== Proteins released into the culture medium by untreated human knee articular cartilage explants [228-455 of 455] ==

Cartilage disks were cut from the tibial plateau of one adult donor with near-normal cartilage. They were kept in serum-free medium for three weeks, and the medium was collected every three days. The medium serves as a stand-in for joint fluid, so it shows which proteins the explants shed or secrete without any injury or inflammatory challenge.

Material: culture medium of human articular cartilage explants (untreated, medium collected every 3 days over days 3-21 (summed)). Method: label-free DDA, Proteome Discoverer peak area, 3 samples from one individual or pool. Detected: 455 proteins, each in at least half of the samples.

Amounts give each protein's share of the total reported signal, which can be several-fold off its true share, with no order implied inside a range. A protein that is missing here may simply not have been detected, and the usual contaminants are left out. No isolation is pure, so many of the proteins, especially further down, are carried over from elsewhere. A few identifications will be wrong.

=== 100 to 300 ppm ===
CCN5 (CCN family member 5): known location: secreted; CDH1 (Cadherin-1): known location: cell junction and adherens junction; COL15A1 (Collagen alpha-1(XV) chain): known location: secreted and extracellular space; GBE1 (1,4-alpha-glucan-branching enzyme); GLO1 (Lactoylglutathione lyase); GOLM1 (Golgi membrane protein 1): known location: Golgi; GPX3 (Glutathione peroxidase 3): known location: secreted; HSP90B1 (Endoplasmin): known location: endoplasmic reticulum and sarcoplasmic reticulum lumen; PRKCSH (Glucosidase 2 subunit beta): known location: endoplasmic reticulum; SCIN (Scinderin): known location: cytoplasm and cytoskeleton; SDF4 (45 kDa calcium-binding protein): known location: Golgi and cytoplasm; SERPINB6 (Serpin B6): known location: cytoplasm; YWHAQ (14-3-3 protein theta): known location: cytoplasm.

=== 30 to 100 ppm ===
ACTA2 (Actin, aortic smooth muscle): known location: cytoplasm and cytoskeleton; ACTB (Actin, cytoplasmic 1): known location: cytoplasm and cytoskeleton; AKR1B1 (Aldo-keto reductase family 1 member B1): known location: cytoplasm; ARG1 (Arginase-1): known location: cytoplasm and cytoplasmic granule; ATP5F1A (ATP synthase F(1) complex subunit alpha, mitochondrial): known location: mitochondrion and cell membrane; B3GNT7 (UDP-GlcNAc:betaGal beta-1,3-N-acetylglucosaminyltransferase 7): known location: Golgi; BCAT1 (Branched-chain-amino-acid aminotransferase, cytosolic): known location: cytoplasm; CCL14 (C-C motif chemokine 14): known location: secreted; CFI (Complement factor I): known location: secreted and extracellular space; CFP (Properdin): known location: secreted; CHST3 (Carbohydrate sulfotransferase 3): known location: Golgi; CLIC1 (Chloride intracellular channel protein 1): known location: nucleus and cytoplasm; CNPY2 (Protein canopy homolog 2): known location: endoplasmic reticulum; COL10A1 (Collagen alpha-1(X) chain): known location: secreted and extracellular space; COL14A1 (Collagen alpha-1(XIV) chain): known location: secreted and extracellular space; COL5A1 (Collagen alpha-1(V) chain): known location: secreted and extracellular space.
COL9A1 (Collagen alpha-1(IX) chain): known location: secreted and extracellular space; CRIP2 (Cysteine-rich protein 2); CRYAB (Alpha-crystallin B chain): known location: cytoplasm and nucleus; CRYZ (Quinone oxidoreductase): known location: cytoplasm; CSTB (Cystatin-B): known location: cytoplasm and nucleus; CTSZ (Cathepsin Z): known location: lysosome; CXCL12 (Stromal cell-derived factor 1): known location: secreted; DEFA1 (Neutrophil defensin 1): known location: secreted; DNAJC3 (DnaJ homolog subfamily C member 3): known location: endoplasmic reticulum; DPYSL2 (Dihydropyrimidinase-related protein 2): known location: cytoplasm and cytosol; EEF1B2 (Elongation factor 1-beta); EEF1G (Elongation factor 1-gamma); EFEMP1 (EGF-containing fibulin-like extracellular matrix protein 1): known location: secreted and extracellular space; EFEMP2 (EGF-containing fibulin-like extracellular matrix protein 2): known location: secreted and extracellular space; ENPP2 (Autotaxin): known location: secreted; FBLN1 (Fibulin-1): known location: secreted and extracellular space.
FDPS (Farnesyl pyrophosphate synthase): known location: cytoplasm; FTL (Ferritin light chain): known location: cytoplasmic vesicle and autophagosome; GALNT2 (Polypeptide N-acetylgalactosaminyltransferase 2): known location: Golgi and secreted; GANAB (Neutral alpha-glucosidase AB): known location: endoplasmic reticulum and Golgi; GDF10 (Growth/differentiation factor 10): known location: secreted; GDI1 (Rab GDP dissociation inhibitor alpha): known location: cytoplasm and Golgi; GLOD4 (Glyoxalase domain-containing protein 4): known location: mitochondrion; GNPDA1 (Glucosamine-6-phosphate deaminase 1): known location: cytoplasm; GNS (N-acetylglucosamine-6-sulfatase): known location: lysosome; GOT2 (Aspartate aminotransferase, mitochondrial): known location: mitochondrion and cell membrane; GRN (Progranulin): known location: secreted and lysosome; GYG1 (Glycogenin-1): known location: cytoplasm and nucleus; H2AZ1 (Histone H2A.Z): known location: nucleus and chromosome; H2BC11 (Histone H2B type 1-J): known location: nucleus and chromosome; HEXB (Beta-hexosaminidase subunit beta): known location: lysosome and cytoplasmic vesicle; HK1 (Hexokinase-1): known location: mitochondrion and cytoplasm.
HMGA1 (High mobility group protein HMG-I/HMG-Y): known location: nucleus and chromosome; HNRNPA1 (Heterogeneous nuclear ribonucleoprotein A1): known location: nucleus and cytoplasm; HNRNPD (Heterogeneous nuclear ribonucleoprotein D0): known location: nucleus and cytoplasm; HNRNPK (Heterogeneous nuclear ribonucleoprotein K): known location: cytoplasm and nucleus; HSP90AB1 (Heat shock protein HSP 90-beta): known location: cytoplasm and melanosome; HSPE1 (10 kDa heat shock protein, mitochondrial): known location: mitochondrion; IGFBP6 (Insulin-like growth factor-binding protein 6): known location: secreted; IL6R (Interleukin-6 receptor subunit alpha): known location: cell membrane and secreted; IQGAP1 (Ras GTPase-activating-like protein IQGAP1): known location: cell membrane and nucleus; ITIH5 (Inter-alpha-trypsin inhibitor heavy chain H5): known location: secreted; LGALS1 (Galectin-1): known location: secreted and extracellular space; LOX (Protein-lysine 6-oxidase): known location: secreted and extracellular space; LOXL3 (Lysyl oxidase homolog 3): known location: secreted and extracellular space; LRP1 (Prolow-density lipoprotein receptor-related protein 1): known location: cell membrane and membrane; LTBP1 (Latent-transforming growth factor beta-binding protein 1): known location: secreted and extracellular space; LTBP3 (Latent-transforming growth factor beta-binding protein 3): known location: secreted and extracellular space.
MDH2 (Malate dehydrogenase, mitochondrial): known location: mitochondrion; MMP10 (Stromelysin-2): known location: secreted and extracellular space; MMP14 (Matrix metalloproteinase-14): known location: cell membrane and melanosome; MYDGF (Myeloid-derived growth factor): known location: secreted and endoplasmic reticulum; MYL12B (Myosin regulatory light chain 12B); MYOC (Myocilin): known location: secreted and Golgi; NCL (Nucleolin): known location: nucleus and nucleolus; NQO2 (Ribosyldihydronicotinamide dehydrogenase [quinone]): known location: cytoplasm; OAF (Out at first protein homolog); OLFML1 (Olfactomedin-like protein 1): known location: secreted; OMD (Osteomodulin): known location: secreted and extracellular space; ORM1 (Alpha-1-acid glycoprotein 1): known location: secreted; PFN1 (Profilin-1): known location: cytoplasm and cytoskeleton; PGLS (6-phosphogluconolactonase): known location: cytoplasm; PGM2 (Phosphopentomutase): known location: cytoplasm and cytosol; PLEC (Plectin): known location: cytoplasm and cytoskeleton.
PLOD1 (Procollagen-lysine,2-oxoglutarate 5-dioxygenase 1): known location: rough endoplasmic reticulum membrane; PLOD2 (Procollagen-lysine,2-oxoglutarate 5-dioxygenase 2): known location: rough endoplasmic reticulum membrane; PLS3 (Plastin-3): known location: cytoplasm; PLXDC2 (Plexin domain-containing protein 2): known location: membrane; PNP (Purine nucleoside phosphorylase): known location: cytoplasm; PPIC (Peptidyl-prolyl cis-trans isomerase C): known location: cytoplasm; PSMA4 (Proteasome subunit alpha type-4): known location: cytoplasm and nucleus; PSMA5 (Proteasome subunit alpha type-5): known location: cytoplasm and nucleus; PSMA6 (Proteasome subunit alpha type-6): known location: cytoplasm and nucleus; PSMA7 (Proteasome subunit alpha type-7): known location: cytoplasm and nucleus; PSMB1 (Proteasome subunit beta type-1): known location: cytoplasm and nucleus; PSMB5 (Proteasome subunit beta type-5): known location: cytoplasm and nucleus; RCN3 (Reticulocalbin-3): known location: endoplasmic reticulum; RNH1 (Ribonuclease inhibitor): known location: cytoplasm and nucleus; RPS28 (Small ribosomal subunit protein eS28): known location: cytoplasm and cytosol; S100A11 (Protein S100-A11): known location: cytoplasm and nucleus.
S100A13 (Protein S100-A13): known location: cytoplasm and secreted; SDC4 (Syndecan-4): known location: membrane and secreted; SELENBP1 (Methanethiol oxidase): known location: nucleus and cytoplasm; SET (Protein SET): known location: cytoplasm and cytosol; SH3BGRL (Adapter SH3BGRL): known location: cytoplasm and cytosol; SIL1 (Nucleotide exchange factor SIL1): known location: endoplasmic reticulum; SKP1 (S-phase kinase-associated protein 1); SPON2 (Spondin-2): known location: secreted and extracellular space; SULF2 (Extracellular sulfatase Sulf-2): known location: endoplasmic reticulum and Golgi; SUSD5 (Sushi domain-containing protein 5): known location: membrane; TGFB1 (Transforming growth factor beta-1 proprotein): known location: secreted and extracellular space; TNFAIP6 (Tumor necrosis factor-inducible gene 6 protein): known location: secreted; UBE2NL (Putative ubiquitin-conjugating enzyme E2 N-like); UGP2 (UTP--glucose-1-phosphate uridylyltransferase): known location: cytoplasm; ULBP2 (UL16-binding protein 2): known location: cell membrane and endoplasmic reticulum; VCAM1 (Vascular cell adhesion protein 1): known location: cell membrane and secreted.
VCL (Vinculin): known location: cell membrane and cell junction; WARS1 (Tryptophan--tRNA ligase, cytoplasmic): known location: cytoplasm; WDR1 (WD repeat-containing protein 1): known location: cytoplasm and cytoskeleton; YWHAG (14-3-3 protein gamma): known location: cytoplasm and cytosol; YWHAH (14-3-3 protein eta).

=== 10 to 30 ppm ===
AGRN (Agrin): known location: secreted and extracellular space; AGT (Angiotensinogen): known location: secreted; AHCY (Adenosylhomocysteinase): known location: cytoplasm and melanosome; ANP32A (Acidic leucine-rich nuclear phosphoprotein 32 family member A): known location: nucleus and cytoplasm; ANXA4 (Annexin A4): known location: zymogen granule membrane; APOE (Apolipoprotein E): known location: secreted and extracellular space; APP (Amyloid-beta precursor protein): known location: cell membrane and membrane; ARPC4 (Actin-related protein 2/3 complex subunit 4): known location: cytoplasm and cytoskeleton; CAPS (Calcyphosin): known location: cytoplasm; CCN3 (CCN family member 3): known location: secreted and cytoplasm; CFHR1 (Complement factor H-related protein 1): known location: secreted; CGREF1 (Cell growth regulator with EF hand domain protein 1): known location: secreted; CHID1 (Chitinase domain-containing protein 1): known location: secreted and lysosome; CNDP2 (Cytosolic non-specific dipeptidase): known location: cytoplasm; COL5A2 (Collagen alpha-2(V) chain): known location: secreted and extracellular space; CST6 (Cystatin-M): known location: secreted.
CYCS (Cytochrome c): known location: mitochondrion; DDAH1 (N(G),N(G)-dimethylarginine dimethylaminohydrolase 1); EEF1D (Elongation factor 1-delta): known location: nucleus; EFNA1 (Ephrin-A1): known location: cell membrane and secreted; EIF4A1 (Eukaryotic initiation factor 4A-I): known location: cytoplasm and perinuclear region; EIF5A (Eukaryotic translation initiation factor 5A-1): known location: cytoplasm and nucleus; ERP29 (Endoplasmic reticulum resident protein 29): known location: endoplasmic reticulum and melanosome; FAM3C (Protein FAM3C): known location: secreted and cytoplasmic vesicle; H2BC12 (Histone H2B type 1-K): known location: nucleus and chromosome; HEXA (Beta-hexosaminidase subunit alpha): known location: lysosome; ICAM1 (Intercellular adhesion molecule 1): known location: membrane; IL6 (Interleukin-6): known location: secreted; IMPA1 (Inositol monophosphatase 1): known location: cytoplasm; LCN2 (Neutrophil gelatinase-associated lipocalin): known location: secreted and cytoplasmic granule lumen; LGALS7 (Galectin-7): known location: cytoplasm and nucleus; LIF (Leukemia inhibitory factor): known location: secreted.
LMNB2 (Lamin-B2): known location: nucleus; LTA4H (Leukotriene A-4 hydrolase): known location: cytoplasm; MAN1A1 (Mannosyl-oligosaccharide 1,2-alpha-mannosidase IA): known location: Golgi; NAMPT (Nicotinamide phosphoribosyltransferase): known location: nucleus and cytoplasm; NME1 (Nucleoside diphosphate kinase A): known location: cytoplasm and nucleus; PCMT1 (Protein-L-isoaspartate(D-aspartate) O-methyltransferase): known location: cytoplasm and cytosol; PDLIM5 (PDZ and LIM domain protein 5): known location: postsynaptic density and presynapse; PEPD (Xaa-Pro dipeptidase); POF1B (Protein POF1B): known location: cell junction and tight junction; PSMB6 (Proteasome subunit beta type-6): known location: cytoplasm and nucleus; PYGL (Glycogen phosphorylase, liver form): known location: cytoplasm and cytosol; RBMX (RNA-binding motif protein, X chromosome): known location: nucleus; RPL10A (Large ribosomal subunit protein uL1): known location: cytoplasm; RPL23A (Large ribosomal subunit protein uL23): known location: cytoplasm and nucleus; RPLP2 (Large ribosomal subunit protein P2); RPSA (Small ribosomal subunit protein uS2): known location: cell membrane and cytoplasm.
SAA1 (Serum amyloid A-1 protein): known location: secreted; SERPINB1 (Leukocyte elastase inhibitor): known location: secreted and cytoplasm; SERPINB5 (Serpin B5): known location: secreted and extracellular space; STC2 (Stanniocalcin-2): known location: secreted; SUMF2 (Inactive C-alpha-formylglycine-generating enzyme 2): known location: endoplasmic reticulum; TNF (Tumor necrosis factor): known location: cell membrane and membrane; TPD52L2 (Tumor protein D54); TPM3 (Tropomyosin alpha-3 chain): known location: cytoplasm and cytoskeleton; TPM4 (Tropomyosin alpha-4 chain): known location: cytoplasm and cytoskeleton; TPT1 (Translationally-controlled tumor protein): known location: cytoplasm; TUBB2A (Tubulin beta-2A chain): known location: cytoplasm and cytoskeleton; UBA1 (Ubiquitin-like modifier-activating enzyme 1): known location: cytoplasm and mitochondrion; UGDH (UDP-glucose 6-dehydrogenase); VCAN (Versican core protein): known location: secreted and extracellular space; VCP (Transitional endoplasmic reticulum ATPase): known location: cytoplasm and cytosol.

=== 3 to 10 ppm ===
ACTN1 (Alpha-actinin-1): known location: cytoplasm and cytoskeleton; ACTR3 (Actin-related protein 3): known location: cytoplasm and cytoskeleton; ATP5F1B (ATP synthase F(1) complex subunit beta, mitochondrial): known location: mitochondrion; CAPN2 (Calpain-2 catalytic subunit): known location: cytoplasm and cell membrane; CCL16 (C-C motif chemokine 16): known location: secreted; CCL5 (C-C motif chemokine 5): known location: secreted; CD44 (CD44 antigen): known location: cell membrane and cell projection; CSF1 (Macrophage colony-stimulating factor 1): known location: cell membrane and secreted; CTSA (Lysosomal protective protein): known location: lysosome; CTSS (Cathepsin S): known location: lysosome and secreted; EZR (Ezrin): known location: apical cell membrane and cell projection; FKBP2 (Peptidyl-prolyl cis-trans isomerase FKBP2): known location: endoplasmic reticulum; GLUL (Glutamine synthetase): known location: cytoplasm and cytosol; H1-5 (Histone H1.5): known location: nucleus and chromosome; HLA-A (HLA class I histocompatibility antigen, A alpha chain): known location: cell membrane and endoplasmic reticulum; IL1RN (Interleukin-1 receptor antagonist protein): known location: secreted and cytoplasm; NNMT (Nicotinamide N-methyltransferase): known location: cytoplasm; PPBP (Platelet basic protein): known location: secreted.
PRDX4 (Peroxiredoxin-4): known location: cytoplasm and endoplasmic reticulum; PTGDS (Prostaglandin-H2 D-isomerase): known location: rough endoplasmic reticulum and nucleus; PTX3 (Pentraxin-related protein PTX3): known location: secreted; RAD23B (UV excision repair protein RAD23 homolog B): known location: nucleus and cytoplasm; RPL7A (Large ribosomal subunit protein eL8): known location: cytoplasm; RPS9 (Small ribosomal subunit protein uS4): known location: cytoplasm and nucleus; S100A8 (Protein S100-A8): known location: secreted and cytoplasm; S100A9 (Protein S100-A9): known location: secreted and cytoplasm; SCUBE1 (Signal peptide, CUB and EGF-like domain-containing protein 1): known location: secreted and cell membrane; SFN (14-3-3 protein sigma): known location: cytoplasm and nucleus; SPOCK1 (Testican-1): known location: secreted and extracellular space; SRGN (Serglycin): known location: cytoplasmic granule and cytolytic granule.

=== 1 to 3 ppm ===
FSTL3 (Follistatin-related protein 3): known location: secreted and nucleus; KLK10 (Kallikrein-10): known location: secreted; TUBB4B (Tubulin beta-4B chain): known location: cytoplasm and cytoskeleton; TYMP (Thymidine phosphorylase).

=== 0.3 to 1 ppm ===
CXCL8 (Interleukin-8): known location: secreted.